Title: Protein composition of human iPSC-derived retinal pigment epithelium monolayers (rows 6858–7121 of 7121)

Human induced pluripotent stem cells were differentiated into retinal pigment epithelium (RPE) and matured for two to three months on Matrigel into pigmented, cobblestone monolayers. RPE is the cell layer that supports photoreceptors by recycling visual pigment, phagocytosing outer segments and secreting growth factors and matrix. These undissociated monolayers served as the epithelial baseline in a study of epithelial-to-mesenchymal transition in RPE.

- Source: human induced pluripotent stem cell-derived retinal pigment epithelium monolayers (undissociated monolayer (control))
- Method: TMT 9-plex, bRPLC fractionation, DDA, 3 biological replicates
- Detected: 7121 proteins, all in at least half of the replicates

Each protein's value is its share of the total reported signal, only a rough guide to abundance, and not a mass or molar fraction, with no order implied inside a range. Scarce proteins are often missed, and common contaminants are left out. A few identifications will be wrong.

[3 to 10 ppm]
Alpha-ketoglutarate-dependent dioxygenase alkB homolog 4 (ALKBH4); Ankyrin repeat domain-containing protein 26 (ANKRD26); Beta-secretase 2 (BACE2); Uncharacterized protein C11orf98 (C11orf98); Chromobox protein homolog 6 (CBX6); Coiled-coil domain-containing protein 92 (CCDC92); Cyclin-dependent kinase inhibitor 1 (CDKN1A); Protein capicua homolog (CIC); Collagen alpha-3(VI) chain (COL6A3); Cortactin-binding protein 2 (CTTNBP2); Kinetochore-associated protein DSN1 homolog (DSN1); tRNA-dihydrouridine(16/17) synthase [NAD(P)(+)]-like (DUS1L); Dual specificity protein phosphatase 12 (DUSP12); Extracellular matrix protein 1 (ECM1); Ectonucleotide pyrophosphatase/phosphodiesterase family member 1 (ENPP1); FAS-associated death domain protein (FADD); F-box only protein 21 (FBXO21); F-box/SPRY domain-containing protein 1 (FBXO45); Polypeptide N-acetylgalactosaminyltransferase 11 (GALNT11); Probable E3 ubiquitin-protein ligase HERC1 (HERC1); Heat shock protein beta-7 (HSPB7); Inositol polyphosphate-4-phosphatase type I A (INPP4A).
Kinesin-like protein KIF20B (KIF20B); Lebercilin (LCA5); Leucine-rich repeat-containing protein 41 (LRRC41); U6 snRNA-associated Sm-like protein LSm7 (LSM7); Lysosomal-trafficking regulator (LYST); MOB kinase activator 3A (MOB3A); NOP protein chaperone 1 (NOPCHAP1); Paladin (PALD1); Peptidyl-glycine alpha-amidating monooxygenase (PAM); Pleckstrin homology domain-containing family A member 1 (PLEKHA1); Perilipin-2 (PLIN2); DNA-directed RNA polymerase II subunit RPB9 (POLR2I); Periostin (POSTN); Protein phosphatase 1L (PPM1L); Protein phosphatase 1 regulatory subunit 3B (PPP1R3B); Proline and serine-rich protein 2 (PROSER2); Purine-rich element-binding protein gamma (PURG); Ran guanine nucleotide release factor (RANGRF); Serine/threonine-protein kinase RIO1 (RIOK1); Ribonuclease H2 subunit C (RNASEH2C); E3 ubiquitin-protein ligase NRDP1 (RNF41); Radical S-adenosyl methionine domain-containing protein 1, mitochondrial (RSAD1).
Ribosome biogenesis protein SLX9 homolog (SLX9); Rho GTPase-activating protein SYDE1 (SYDE1); Threonine--tRNA ligase 2, cytoplasmic (TARS3); T-complex protein 11-like protein 1 (TCP11L1); Tectonic-1 (TCTN1); Ubiquitin carboxyl-terminal hydrolase 12 (USP12); WD repeat-containing protein 41 (WDR41); Zinc finger protein 773 (ZNF773/ZNF419).

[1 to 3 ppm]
Ankyrin repeat- and BTB/POZ domain-containing protein 3 (ABTB3); Activin receptor type-1 (ACVR1); Pro-adrenomedullin (ADM); Angiomotin (AMOT); Alpha-amylase 2B (AMY2B/AMY2A); Anaphase-promoting complex subunit 10 (ANAPC10); Angiogenin (ANG); DNA dC->dU-editing enzyme APOBEC-3F (APOBEC3F/APOBEC3D); ADP-ribosylation factor-like protein 13B (ARL13B); Cysteine protease ATG4A (ATG4A); Bcl-2 homologous antagonist/killer (BAK1); B-cell CLL/lymphoma 7 protein family member B (BCL7B); B-cell CLL/lymphoma 9-like protein (BCL9L); Carotenoid-cleaving dioxygenase, mitochondrial (BCO2); Zinc finger protein basonuclin-1 (BNC1); Bone marrow stromal antigen 2 (BST2).
C2 calcium-dependent domain-containing protein 4C (C2CD4C); Uncharacterized protein C3orf38 (C3orf38); Voltage-dependent L-type calcium channel subunit beta-3 (CACNB3); Coiled-coil domain-containing protein 8 (CCDC8); Cyclin-L2 (CCNL2); Centrosomal protein of 76 kDa (CEP76); Chromatin assembly factor 1 subunit A (CHAF1A); Carbohydrate sulfotransferase 11 (CHST11/CHST13/CHST12); Protein Churchill (CHURC1); Corepressor interacting with RBPJ 1 (CIR1); Cytoskeleton-associated protein 2 (CKAP2); Protein cordon-bleu (COBL); cAMP-responsive element modulator (CREM); Cytochrome P450 1B1 (CYP1B1); DET1 homolog (DET1); Dynamin-1 (DNM1).
2-(3-amino-3-carboxypropyl)histidine synthase subunit 1 (DPH1); Protein dpy-30 homolog (DPY30); Transcription factor E2F4 (E2F4/E2F5); EEF1A lysine methyltransferase 2 (EEF1AKMT2); Probable RNA-binding protein EIF1AD (EIF1AD); Zinc phosphodiesterase ELAC protein 1 (ELAC1); ETS-related transcription factor Elf-2 (ELF2); ERBB receptor feedback inhibitor 1 (ERRFI1); Protein C-ets-1 (ETS1); Coagulation factor XIII A chain (F13A1); F-box only protein 28 (FBXO28); Bis(5'-adenosyl)-triphosphatase (FHIT); Forkhead box protein O3 (FOXO3/FOXO6); FERM domain-containing protein 8 (FRMD8); Gap junction gamma-1 protein (GJC1); D-glucuronyl C5-epimerase (GLCE).
Transcriptional activator GLI3 (GLI3/GLI2/GLI1); GPN-loop GTPase 1 (GPN1); General transcription factor 3C polypeptide 2 (GTF3C2); Histone deacetylase 7 (HDAC7); 3'-5' exoribonuclease HELZ2 (HELZ2); Homocysteine-responsive endoplasmic reticulum-resident ubiquitin-like domain member 1 protein (HERPUD1); Hyaluronan mediated motility receptor (HMMR); Homer protein homolog 1 (HOMER1); Interferon-related developmental regulator 2 (IFRD2); Integrator complex subunit 11 (INTS11); Inositol 1,4,5-trisphosphate receptor-interacting protein-like 2 (ITPRIPL2); Junction-mediating and -regulatory protein (JMY); Transcription factor JunB (JUNB); Histone acetyltransferase KAT5 (KAT5); BTB/POZ domain-containing protein KCTD2 (KCTD2); Lysine-specific histone demethylase 2 (KDM1B).
Lysine-specific demethylase 2B (KDM2B); Lysine-specific demethylase 4C (KDM4C); KH domain-containing, RNA-binding, signal transduction-associated protein 3 (KHDRBS3); Protein hinderin (KIAA1328); Kinesin-like protein KIF15 (KIF15); Kelch-like protein 42 (KLHL42); Histone-lysine N-methyltransferase 2B (KMT2B); LHFPL tetraspan subfamily member 2 protein (LHFPL2); Putative uncharacterized protein encoded by LINC01387 (LINC01387); Protein LRATD1 (LRATD1); Leucine-rich repeats and immunoglobulin-like domains protein 2 (LRIG2); Volume-regulated anion channel subunit LRRC8E (LRRC8E); Protein MANBAL (MANBAL); N6-Methyl-AMP deaminase (MAPDA); E3 ubiquitin-protein ligase MARCHF6 (MARCHF6); MAP3K12-binding inhibitory protein 1 (MBIP).
Muscleblind-like protein 2 (MBNL2); Chromatin modification-related protein MEAF6 (MEAF6); Mediator of RNA polymerase II transcription subunit 13-like (MED13L); Mediator of RNA polymerase II transcription subunit 20 (MED20); Membrane frizzled-related protein (MFRP); Muskelin (MKLN1); Max-binding protein MNT (MNT); Large ribosomal subunit protein bL27m (MRPL27); Small ribosomal subunit protein mS33 (MRPS33); Mitochondrial ribosome-associated GTPase 1 (MTG1); Multivesicular body subunit 12B (MVB12B); Neurobeachin-like protein 2 (NBEAL2); Neuronal calcium sensor 1 (NCS1); Serine/threonine-protein kinase Nek4 (NEK4); 60S ribosome subunit biogenesis protein NIP7 homolog (NIP7); GATOR1 complex protein NPRL2 (NPRL2).
Nuclear receptor-binding factor 2 (NRBF2); Kinetochore protein Nuf2 (NUF2); 2-oxoglutarate and iron-dependent oxygenase domain-containing protein 2 (OGFOD2); ATPase PAAT (PAAT); PAN2-PAN3 deadenylation complex subunit PAN3 (PAN3); Bifunctional 3'-phosphoadenosine 5'-phosphosulfate synthase 2 (PAPSS2); Presenilin-associated rhomboid-like protein, mitochondrial (PARL); Pre-B-cell leukemia transcription factor 1 (PBX1); Phosducin-like protein (PDCL); Geranylgeranyl transferase type-1 subunit beta (PGGT1B); Pleckstrin homology-like domain family A member 3 (PHLDA3); Polymeric immunoglobulin receptor (PIGR); Phosphatidylinositol 4,5-bisphosphate 3-kinase catalytic subunit alpha isoform (PIK3CA); 1-phosphatidylinositol 4,5-bisphosphate phosphodiesterase beta-1 (PLCB1); Pleckstrin homology domain-containing family A member 4 (PLEKHA4); Inactive tyrosine-protein kinase PRAG1 (PRAG1).
Proline-rich protein 5 (PRR5); Proline-serine-threonine phosphatase-interacting protein 2 (PSTPIP2); R3H domain-containing protein 1 (R3HDM1); Probable RNA-binding protein 18 (RBM18); RNA-binding protein 38 (RBM38/RBM24); RNA-binding protein 45 (RBM45); RNA-binding motif protein, X-linked 2 (RBMX2); Retinoid-binding protein 7 (RBP7); Roquin-2 (RC3H2); Receptor expression-enhancing protein 3 (REEP3); RELT-like protein 1 (RELL1); Arginine-glutamic acid dipeptide repeats protein (RERE); Man(5)GlcNAc(2)-PP-dolichol translocation protein RFT1 (RFT1); Rhomboid domain-containing protein 3 (RHBDD3); Protein fantom (RPGRIP1L); Protein Smaug homolog 1 (SAMD4A).
Histone deacetylase complex subunit SAP30 (SAP30); Stearoyl-CoA desaturase 5 (SCD5); Protein-associating with the carboxyl-terminal domain of ezrin (SCYL3); Semaphorin-4D (SEMA4D); Sideroflexin-2 (SFXN2); SH3 domain-containing protein 19 (SH3D19); SHC SH2 domain-binding protein 1 (SHCBP1); Sodium-dependent phosphate transporter 1 (SLC20A1); Solute carrier family 25 member 33 (SLC25A33); Solute carrier family 45 member 4 (SLC45A4); Stromal membrane-associated protein 2 (SMAP2); Telomerase-binding protein EST1A (SMG6); Small integral membrane protein 19 (SMIM19); Sorting nexin-13 (SNX13); Sorting nexin-24 (SNX24); Transcription factor SOX-3 (SOX3).
Single-stranded DNA-binding protein 4 (SSBP4); Synaptogyrin-3 (SYNGR3); Tapasin (TAPBP); TBC1 domain family member 22B (TBC1D22B); TBC1 domain family member 4 (TBC1D4); Transcription factor 12 (TCF12/TCF4); Tyrosyl-DNA phosphodiesterase 2 (TDP2); Testis development-related protein (TDRP); Homeobox protein TGIF1 (TGIF1); Serine/threonine-protein kinase tousled-like 2 (TLK2); Toll-like receptor 3 (TLR3); Transmembrane protein 50A (TMEM50A); Transmembrane protein 59 (TMEM59); Two pore channel protein 1 (TPCN1); Three-prime repair exonuclease 1 (TREX1); tRNA methyltransferase 10 homolog A (TRMT10A).
tRNA (adenine(58)-N(1))-methyltransferase catalytic subunit TRMT61A (TRMT61A); Tetratricopeptide repeat protein 12 (TTC12); Terminal uridylyltransferase 7 (TUT7); Ubinuclein-2 (UBN2); UBX domain-containing protein 8 (UBXN8); Ventricular zone-expressed PH domain-containing protein homolog 1 (VEPH1); V-type immunoglobulin domain-containing suppressor of T-cell activation (VSIR); Telomerase Cajal body protein 1 (WRAP53); Xin actin-binding repeat-containing protein 1 (XIRP1); E3 SUMO-protein ligase ZBED1 (ZBED1); Transcriptional regulator Kaiso (ZBTB33); Palmitoyltransferase ZDHHC20 (ZDHHC20); Zinc finger E-box-binding homeobox 1 (ZEB1/ZEB2); AN1-type zinc finger protein 2B (ZFAND2B); Zinc fingers and homeoboxes protein 1 (ZHX1); Zinc finger protein with KRAB and SCAN domains 1 (ZKSCAN1).
Zinc finger protein with KRAB and SCAN domains 3 (ZKSCAN3); Zinc finger protein 106 (ZNF106); Zinc finger protein 317 (ZNF317); Zinc finger protein 407 (ZNF407); Zinc finger protein 804B (ZNF804B); Zinc finger protein 860 (ZNF860/ZNF702P/ZNF813/…); Box C/D snoRNA protein 1 (ZNHIT6).

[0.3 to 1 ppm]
Abl interactor 2 (ABI2); Arf-GAP with GTPase, ANK repeat and PH domain-containing protein 3 (AGAP3); Centrosome-associated protein ALMS1 (ALMS1); S-adenosylmethionine decarboxylase proenzyme (AMD1); Ankyrin repeat and SOCS box protein 8 (ASB8); Alpha-tubulin N-acetyltransferase 1 (ATAT1); Serine/threonine-protein kinase ATR (ATR); CCAAT/enhancer-binding protein gamma (CEBPG); Claudin domain-containing protein 1 (CLDND1); Casein kinase I isoform gamma-1 (CSNK1G1); Protein ELFN1 (ELFN1); Espin-like protein (ESPNL); Protein FAM32A (FAM32A); Glutathione S-transferase Mu 4 (GSTM4/GSTM1).
GTP-binding protein 2 (GTPBP2); Laminin subunit alpha-4 (LAMA4); Transcription factor MafF (MAFF); Myc-associated zinc finger protein (MAZ); Induced myeloid leukemia cell differentiation protein Mcl-1 (MCL1); [F-actin]-monooxygenase MICAL2 (MICAL2); Plexin-D1 (PLXND1); E3 ubiquitin-protein ligase RAD18 (RAD18); DNA-binding protein REPIN1 (REPIN1); Histone RNA hairpin-binding protein (SLBP); Equilibrative nucleobase transporter 1 (SLC43A3); Sorting nexin-15 (SNX15); Kinetochore protein Spc25 (SPC25); Neurosecretory protein VGF (VGF).

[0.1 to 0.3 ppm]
Codanin-1 (CDAN1).